**MXAN_4833, Uncharacterized protein in Myxococcus xanthus [Q1D2X9]**

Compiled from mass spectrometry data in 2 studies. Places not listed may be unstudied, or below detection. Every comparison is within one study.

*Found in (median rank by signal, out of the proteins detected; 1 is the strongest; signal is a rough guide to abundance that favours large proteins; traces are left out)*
- cultured cells | #2000 of 4500 (2 studies, 1600 to 2400)

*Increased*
- exponentially growing suspension cultures of Myxococcus xanthus DK1622 in CTT medium | ddiA deletion vs wild type | 1.5× (n=4)
- exponentially growing suspension cultures of Myxococcus xanthus DK1622 in CTT medium | ddiA deletion vs wild type, both treated with mitomycin C for 5 h | 1.8× (n=4)

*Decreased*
- exponentially growing suspension cultures of Myxococcus xanthus DK1622 in CTT medium | mitomycin C (5 h) vs untreated | 1.6× (n=4)